== Toxoplasma gondii TGGT1_226430 reticulon protein ==

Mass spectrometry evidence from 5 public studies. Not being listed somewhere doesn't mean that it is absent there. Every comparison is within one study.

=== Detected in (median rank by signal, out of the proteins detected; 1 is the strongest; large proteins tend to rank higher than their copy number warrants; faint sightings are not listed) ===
- tachyzoites	no. 600 of 4400 (3 studies, 480 to 820)
- cultured cells	no. 1500 of 2600 (1 study)

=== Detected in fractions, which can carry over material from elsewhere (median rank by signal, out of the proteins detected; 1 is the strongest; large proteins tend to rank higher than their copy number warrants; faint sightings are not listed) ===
- tachyzoites, exosomes	no. 74 of 320 (1 study)